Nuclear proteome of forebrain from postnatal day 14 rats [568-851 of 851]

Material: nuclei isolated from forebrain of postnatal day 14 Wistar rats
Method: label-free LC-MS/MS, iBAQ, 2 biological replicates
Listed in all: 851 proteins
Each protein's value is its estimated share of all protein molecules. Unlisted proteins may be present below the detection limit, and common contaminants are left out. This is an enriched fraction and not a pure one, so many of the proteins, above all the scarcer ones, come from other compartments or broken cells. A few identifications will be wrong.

gene	name	amount (ppm)	detected_in
Nup133	Nuclear pore complex protein Nup133	24	2/2
Slc25a12	Electrogenic aspartate/glutamate antiporter SLC25A12, mitochondrial	24	2/2
Anxa1	Annexin A1	24	2/2
Ubtf	Nucleolar transcription factor 1	24	2/2
Nup205	Nucleoporin 205	24	2/2
Cd2bp2	CD2 antigen cytoplasmic tail-binding protein 2	24	1/2
Pgap1	GPI inositol-deacylase	24	2/2
Fubp1	Far upstream element-binding protein 1	24	2/2
Hspa12a	Heat shock 70 kDa protein 12A	23	2/2
Chd4	Chromodomain-helicase-DNA-binding protein 4	23	2/2
Alb	Albumin	23	2/2
Nup54	Nuclear pore complex protein Nup54	23	1/2
Brd4	Bromodomain containing 4	23	2/2
Vps36	Vacuolar protein-sorting-associated protein 36	23	2/2
Cnp	2',3'-cyclic-nucleotide 3'-phosphodiesterase	23	1/2
Cdc16	CDC16 cell division cycle 16 homolog (S. cerevisiae)	22	2/2
Pdia3	Protein disulfide-isomerase A3	22	2/2
Pabpn1	Polyadenylate-binding protein 2	22	1/2
Dars1	Aspartate--tRNA ligase, cytoplasmic	22	2/2
Atp6v1a	V-type proton ATPase catalytic subunit A	22	1/2
Nup98	Nuclear pore complex protein Nup98-Nup96	21	2/2
Prkra	Interferon-inducible double-stranded RNA-dependent protein kinase activator A	21	2/2
Tbl2	Transducin beta-like protein 2	21	2/2
Cct7	T-complex protein 1 subunit eta	21	2/2
Srek1	Splicing regulatory glutamine/lysine-rich protein 1	21	1/2
Rbm5	RNA-binding protein 5	21	2/2
Idh2	Isocitrate dehydrogenase [NADP], mitochondrial	21	1/2
Dnaja2	DnaJ homolog subfamily A member 2	21	2/2
Q4FZS1		21	2/2
Hcfc1	Host cell factor 1	21	2/2
Coro1c	Coronin	21	2/2
Med17	Mediator of RNA polymerase II transcription subunit 17	20	2/2
Cyfip1	Cytoplasmic FMR1-interacting protein	20	2/2
Pum2	Pumilio RNA-binding family member 2	20	2/2
Septin2	Septin-2	20	2/2
Lgi3	Leucine-rich repeat LGI family, member 3	20	2/2
Nup93	Nuclear pore complex protein Nup93	20	1/2
Polr2a	DNA-directed RNA polymerase subunit	20	2/2
Crnkl1	Crooked neck-like protein 1	19	2/2
Tmem209	Transmembrane protein 209	19	2/2
Rab6a	Ras-related protein Rab-6A	19	2/2
Psmb6	Proteasome subunit beta type-6	19	2/2
Opcml	Opioid-binding protein/cell adhesion molecule	19	2/2
D3ZHX3		19	2/2
Hsp90aa1	Heat shock protein HSP 90-alpha	19	1/2
Tfip11	Tuftelin-interacting protein 11	19	2/2
Utp18	UTP18 small subunit processome component	19	1/2
Numa1	Nuclear mitotic apparatus protein 1	18	2/2
Q5BK21		18	1/2
Csnk1e	non-specific serine/threonine protein kinase	18	1/2
Zfp37	Zinc finger protein 37	18	2/2
Wdr89	WD repeat-containing protein 89	18	2/2
Cpsf4	Cleavage and polyadenylation specificity factor subunit 4	18	2/2
Taok2	Serine/threonine-protein kinase TAO2	18	2/2
Arpc2	Actin-related protein 2/3 complex subunit 2	18	2/2
Cdk19	cyclin-dependent kinase	18	2/2
Hdac1	Histone deacetylase 1	18	2/2
Fam120b	Constitutive coactivator of peroxisome proliferator-activated receptor gamma	18	2/2
Ncln	BOS complex subunit NCLN	18	2/2
Polr2b	DNA-directed RNA polymerase subunit beta	17	2/2
Cct8	T-complex protein 1 subunit theta	17	2/2
Wdr43	WD repeat-containing protein 43	17	1/2
Lemd3	Inner nuclear membrane protein Man1	17	2/2
Pelp1	Proline-, glutamic acid- and leucine-rich protein 1	16	2/2
Zmym4	Zinc finger MYM-type containing 4	16	2/2
Grk6	G protein-coupled receptor kinase 6	16	2/2
Ddx42	ATP-dependent RNA helicase DDX42	16	2/2
Mta3	Metastasis associated 1 family, member 3	16	1/2
Smc3	Structural maintenance of chromosomes protein 3	15	2/2
Utp15	U3 small nucleolar RNA-associated protein 15 homolog	15	2/2
Wdr46	WD repeat-containing protein 46	15	1/2
Canx	Calnexin	15	2/2
Pfkp	ATP-dependent 6-phosphofructokinase, platelet type	15	1/2
Sptan1	Spectrin alpha chain, non-erythrocytic 1	15	2/2
Pdha1	Pyruvate dehydrogenase E1 component subunit alpha, somatic form, mitochondrial	15	2/2
Nxf1	Nuclear RNA export factor 1	15	2/2
Capzb	F-actin-capping protein subunit beta	15	2/2
Nol9	Nol9 protein	15	2/2
Tcea1	Transcription elongation factor A protein 1	14	2/2
Pabpc1	Polyadenylate-binding protein 1	14	2/2
A1A5R3		14	1/2
Yy2	Transcription factor YY2	14	2/2
Cwc22	Pre-mRNA-splicing factor CWC22 homolog	14	2/2
Stag2	Cohesin subunit SA	14	2/2
Kdm1b	[histone-H3]-N(6),N(6)-dimethyl-L-lysine(4) FAD-dependent demethylase	13	1/2
Map1b	Microtubule-associated protein 1B	13	2/2
Adarb1	Double-stranded RNA-specific editase 1	13	2/2
Pbrm1	Polybromo 1	13	2/2
Cdyl2	Chromodomain Y-like protein 2	13	2/2
Ints3	Integrator complex subunit 3	13	2/2
Snd1	Staphylococcal nuclease domain-containing protein 1	13	2/2
Cpsf3	Cleavage and polyadenylation specificity factor subunit 3	13	2/2
Hnrnph2	Heterogeneous nuclear ribonucleoprotein H2	13	1/2
Pdcd11	Protein RRP5 homolog	13	2/2
Pwwp3a	PWWP domain-containing DNA repair factor 3A	13	2/2
Srrm1	Serine/arginine repetitive matrix protein 1	13	2/2
Cct4	T-complex protein 1 subunit delta	13	2/2
Xrcc1	DNA repair protein XRCC1	13	1/2
Rbmx2	RNA-binding motif protein, X-linked 2	12	2/2
Nup160	Nucleoporin 160	12	2/2
Nacc1/Nacc2	Nucleus accumbens-associated protein 1	12	2/2
A0A0G2K736		12	2/2
Polr2e	DNA-directed RNA polymerases I, II, and III subunit RPABC1	12	1/2
Chd5	Chromodomain-helicase-DNA-binding protein 5	12	2/2
Pacsin1	Protein kinase C and casein kinase substrate in neurons protein 1	12	2/2
Thoc5	THO complex subunit 5 homolog	12	1/2
Abcf2	ATP-binding cassette sub-family F member 2	12	2/2
Iqsec1	IQ motif and SEC7 domain-containing protein 1	12	2/2
Orc5	Origin recognition complex subunit 5	12	2/2
Wdr37	WD repeat-containing protein 37	12	1/2
Abcf1	ATP-binding cassette sub-family F member 1	11	2/2
Ppp3ca/Ppp3cb	Protein phosphatase 3 catalytic subunit alpha	11	1/2
Gatad2b	GATA zinc finger domain containing 2B	11	2/2
Rbm12b	RNA binding motif protein 12B	11	2/2
Ndufs1	NADH-ubiquinone oxidoreductase 75 kDa subunit, mitochondrial	11	2/2
Exoc5	Exocyst complex component 5	11	2/2
Pdhb	Pyruvate dehydrogenase E1 component subunit beta, mitochondrial	11	2/2
Hspd1	60 kDa heat shock protein, mitochondrial	11	1/2
Cul1	Cullin-1	11	2/2
Rtf2	Replication termination factor 2	11	2/2
Anapc5	Anaphase-promoting complex subunit 5	11	2/2
Nova1	RNA-binding protein Nova-1	11	1/2
Sympk	Symplekin	11	2/2
Nol7	Nucleolar protein 7	11	1/2
Rcc1	Regulator of chromosome condensation 1	11	1/2
Kpna4	Importin subunit alpha	11	1/2
Csnk2a1	Casein kinase II subunit alpha	11	1/2
Nle1	Notchless protein homolog 1	11	2/2
Atp1a2/Atp1a4	Sodium/potassium-transporting ATPase subunit alpha-2	11	1/2
Mtdh	Protein LYRIC	10	2/2
Ap2a1	AP-2 complex subunit alpha	10	2/2
Hnrnpul1	Heterogeneous nuclear ribonucleoprotein U-like 1	10	2/2
Dsp	Desmoplakin	10	2/2
Zc3h18	Zinc finger CCCH domain-containing protein 18	10	2/2
Pogz	Pogo transposable element with ZNF domain	10	1/2
Anapc7	Anaphase promoting complex subunit 7	10	2/2
Gtpbp4	GTP-binding protein 4	9.9	2/2
Myt1l	Myelin transcription factor 1-like protein	9.9	2/2
Zmynd8	Zinc finger, MYND-type containing 8	9.8	1/2
Morf4l1	Mortality factor 4-like protein 1	9.7	2/2
Gnl3	Guanine nucleotide-binding protein-like 3	9.7	1/2
Lrrc47	Leucine rich repeat containing 47	9.6	2/2
Jup	Junction plakoglobin	9.6	2/2
Ppwd1	Peptidylprolyl isomerase domain and WD repeat-containing protein 1	9.5	1/2
Tasor	Transcription activation suppressor	9.5	2/2
G3V661		9.4	2/2
Bcl11b	BCL11 transcription factor B	9.4	2/2
Wdr3	WD repeat domain 3	9.4	2/2
B0BNJ0		9.4	2/2
Tcp1	T-complex protein 1 subunit alpha	9.3	2/2
Riox1	Ribosomal oxygenase 1	9.3	1/2
Tpr	Nucleoprotein TPR	9.2	2/2
Syne1	Nesprin-1	9	2/2
Pds5b	Sister chromatid cohesion protein PDS5 homolog B	9	2/2
Zmym3	Zinc finger MYM-type containing 3	8.5	2/2
Eef1g	Elongation factor 1-gamma	8.5	1/2
Sptbn1	Spectrin beta chain	8.4	2/2
Ncam1	Neural cell adhesion molecule 1	8.2	1/2
Ddx27	Probable ATP-dependent RNA helicase DDX27	8.1	2/2
Brd2	Bromodomain-containing protein 2	8	2/2
Cux1	Homeobox protein cut-like 1	8	2/2
Ndufs3	NADH dehydrogenase [ubiquinone] iron-sulfur protein 3, mitochondrial	7.8	2/2
Skic8	Superkiller complex protein 8	7.8	1/2
Ehmt2	Euchromatic histone lysine methyltransferase 2	7.6	2/2
Aco2	Aconitate hydratase, mitochondrial	7.6	1/2
Cdk11b	Cyclin-dependent kinase 11B	7.6	1/2
Cul4a	Cullin-4A	7.5	2/2
Wdr13	WD repeat domain 13	7.4	1/2
Rrbp1	Ribosome-binding protein 1	7.4	2/2
Rsf1	Remodeling and spacing factor 1	7.3	2/2
Sun2	Sad1 and UNC84 domain containing 2	7.3	2/2
Gria2	Glutamate receptor 2	7.3	2/2
Tpm3	Tropomyosin alpha-3 chain	7.1	2/2
Ptprz1	Receptor-type tyrosine-protein phosphatase zeta	7.1	1/2
Terf2	Telomeric repeat-binding factor	7.1	2/2
Zfp280d	Zinc finger protein 280D	7.1	1/2
Nckap1	Nck-associated protein 1	7	1/2
Gnl2	Nucleolar GTP-binding protein 2	7	2/2
Smchd1	Structural maintenance of chromosomes flexible hinge domain containing 1	7	2/2
Vcp	Transitional endoplasmic reticulum ATPase	6.9	2/2
Ogt	UDP-N-acetylglucosamine--peptide N-acetylglucosaminyltransferase 110 kDa subunit	6.9	2/2
Nop2	Nucleolar protein 1	6.6	2/2
Hk1	Hexokinase-1	6.5	2/2
Htatsf1	17S U2 SnRNP complex component HTATSF1	6.4	1/2
Med14	Mediator of RNA polymerase II transcription subunit 14	6.3	2/2
Cct6a	T-complex protein 1 subunit zeta	6.1	2/2
Ppil4	Peptidyl-prolyl cis-trans isomerase	6.1	1/2
Hdgfl2	Hepatoma-derived growth factor-related protein 2	6	1/2
Nfic	Nuclear factor 1	6	1/2
Zfp281	Zinc finger protein 281	5.9	2/2
Mbd1	Methyl-CpG-binding domain protein 1	5.8	1/2
Map1a	Microtubule-associated protein 1A	5.7	2/2
Cbx6	Chromobox homolog 6	5.7	1/2
Zfp91	E3 ubiquitin-protein ligase ZFP91	5.6	1/2
Rsbn1	Round spermatid basic protein 1	5.6	2/2
Smpd4	Sphingomyelin phosphodiesterase 4	5.5	2/2
Ddx10	ATP-dependent RNA helicase	5.4	2/2
Cbx1	Chromobox 1	5.4	1/2
Slu7	Pre-mRNA-splicing factor SLU7	5.4	2/2
Rbm27	RNA binding motif protein 27	5.3	1/2
Tcof1	Treacle ribosome biogenesis factor 1	5.3	2/2
Map4k3	Mitogen-activated protein kinase kinase kinase kinase 3	5.3	2/2
Clpb	Mitochondrial disaggregase	5.2	2/2
Rnf40	E3 ubiquitin-protein ligase BRE1B	5.2	2/2
M0RAR7		5.2	2/2
Mtrex	Exosome RNA helicase MTR4	5.1	2/2
Dido1	Death-inducer obliterator 1	5.1	1/2
Zfp532	Zinc finger protein 532	5.1	2/2
Ddb1	DNA damage-binding protein 1	5	2/2
Shprh	SNF2 histone linker PHD RING helicase	5	2/2
Smarca1	SWI/SNF related, matrix associated, actin dependent regulator of chromatin, subfamily a, member 1	5	2/2
Cdc42bpb	Serine/threonine-protein kinase MRCK beta	4.9	2/2
Nup188	Nucleoporin NUP188	4.9	1/2
Map6	Microtubule-associated protein 6	4.7	2/2
Arid2	AT-rich interactive domain-containing protein 2	4.6	2/2
Dclk2	Serine/threonine-protein kinase DCLK2	4.6	2/2
Sgf29	SAGA-associated factor 29	4.5	1/2
Atp13a1	Endoplasmic reticulum transmembrane helix translocase	4.4	2/2
Exoc2	Exocyst complex component 2	4.4	2/2
Supt6h	Transcription elongation factor SPT6	4.3	2/2
Dpf2	Double PHD fingers 2	4.3	1/2
Nfia	Nuclear factor 1 A-type	4.3	1/2
Brd1	Bromodomain containing 1	4.2	1/2
Srrm2	Serine/arginine repetitive matrix 2	4.2	2/2
Rrp12	Ribosomal RNA processing 12	4.1	1/2
Dpy19l1	Protein C-mannosyl-transferase DPY19L1	4.1	1/2
Rufy3	Protein RUFY3	4.1	2/2
Chd8	Chromodomain-helicase-DNA-binding protein 8	4.1	2/2
Rbbp6	RB binding protein 6, ubiquitin ligase	4	2/2
Cct3	T-complex protein 1 subunit gamma	4	1/2
Fxr1/Fmr1	RNA-binding protein FXR1	3.9	1/2
Serbp1	SERPINE1 mRNA-binding protein 1	3.8	1/2
Uhrf2	E3 ubiquitin-protein ligase UHRF	3.7	2/2
Caskin1	Caskin-1	3.6	2/2
Emc1	ER membrane protein complex subunit 1	3.6	1/2
Psmc5	26S proteasome regulatory subunit 8	3.6	1/2
Prph	Peripherin	3.5	2/2
Chd2	Chromodomain helicase DNA binding protein 2	3.5	1/2
Atp2b3/Atp2b2	Plasma membrane calcium-transporting ATPase 3	3.5	2/2
Fsd1l	Fibronectin type III and SPRY domain containing 1-like	3.4	1/2
Ints4	Integrator complex subunit 4	3.2	1/2
Cntn1	Contactin-1	3	2/2
Purg	Purine-rich element binding protein G	3	1/2
App	Amyloid-beta precursor protein	2.6	1/2
Nomo1	Nodal modulator 1	2.6	2/2
Btbd8	BTB/POZ domain-containing protein 8	2.4	2/2
Mad1l1	Mitotic arrest deficient 1 like 1	2.4	1/2
Heatr1	HEAT repeat-containing protein 1	2.4	2/2
Pabpc4-ps1	Polyadenylate-binding protein	2.3	1/2
Med12l	Mediator complex subunit 12L	2.2	2/2
Ep400	E1A-binding protein p400	2.1	2/2
Syne2	Nesprin-2	2	2/2
Cebpz	CCAAT/enhancer-binding protein zeta	2	1/2
Phf3	PHD finger protein 3	1.9	2/2
Q6P685		1.9	1/2
Thoc2	THO complex subunit 2	1.8	2/2
Gtf3c1	General transcription factor 3C polypeptide 1	1.6	2/2
Nsd2	Nuclear receptor binding SET domain protein 2	1.6	2/2
Rad50	DNA repair protein RAD50	1.5	2/2
Nipbl	Nipped-B protein	1.4	2/2
Med23	Mediator of RNA polymerase II transcription subunit 23	1.4	2/2
Smarcc1	SWI/SNF related, matrix associated, actin dependent regulator of chromatin, subfamily c, member 1	1.4	1/2
Paxbp1	PAX3 and PAX7 binding protein 1	1.4	1/2
Ahctf1	AT hook containing transcription factor 1	1.4	2/2
Cltc	Clathrin heavy chain 1	1.3	1/2
Fip1l1	Pre-mRNA 3'-end-processing factor FIP1	1.2	1/2
D4A148		1.2	1/2
Rasal1	RAS protein activator like 1	1.1	1/2
Dync1h1	Cytoplasmic dynein 1 heavy chain 1	0.95	2/2
Wiz	WIZ zinc finger	0.81	1/2
Trip12	E3 ubiquitin-protein ligase TRIP12	0.78	2/2
Utp4	U3 small nucleolar RNA-associated protein 4 homolog	0.74	1/2
Plg	Plasminogen	0.7	1/2
Tcf20	Transcription factor 20	0.63	1/2
Rai1	Retinoic acid induced 1	0.55	1/2
Ldhb	L-lactate dehydrogenase B chain	0.54	1/2
Rbm15b	Putative RNA-binding protein 15B	0.52	1/2
Med13l	Mediator of RNA polymerase II transcription subunit 13	0.47	1/2
Med12	Mediator complex subunit 12	0.47	2/2
Phip	Pleckstrin homology domain interacting protein	0.41	1/2
Sptbn2	Spectrin beta chain, non-erythrocytic 2	0.32	1/2
Srbd1	S1 RNA-binding domain-containing protein 1	0.31	1/2
Myo5a	Unconventional myosin-Va	0.29	1/2
A3KNA0		0.26	1/2